PC 23:5

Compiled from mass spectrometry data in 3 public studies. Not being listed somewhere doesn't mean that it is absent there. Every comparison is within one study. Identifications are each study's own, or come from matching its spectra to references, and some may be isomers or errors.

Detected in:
* blood plasma (Homo sapiens): 1 study
* kidney (Mus musculus): 1 study
* supraspinatus muscle (Rattus norvegicus): 1 study